**IL17D – Interleukin-17D in Homo sapiens [Q8TAD2]**

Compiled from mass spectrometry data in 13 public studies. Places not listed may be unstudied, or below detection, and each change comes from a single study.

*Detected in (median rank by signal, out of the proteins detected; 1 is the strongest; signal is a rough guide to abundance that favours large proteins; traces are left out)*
• lens capsule: no. 92 of 680 (2 studies, 54 to 130)
• anterior lens capsule: no. 840 of 5500 (1 study)
• aortic valve: no. 1100 of 3800 (1 study)
• MO3.13 cells: no. 960 of 1700 (1 study)
• meninges: no. 1400 of 3100 (1 study)
• thoracic aorta: no. 2000 of 6800 (1 study)
• trigeminal ganglion: no. 1500 of 2300 (1 study)
• occipital artery: no. 2200 of 4200 (1 study)
• melanoma: no. 2700 of 4800 (1 study)
• temporal artery: no. 2500 of 4200 (1 study)
• heart: no. 2700 of 4300 (2 studies, 2700 to 2800)
• articular chondrocytes: no. 4800 of 7200 (1 study)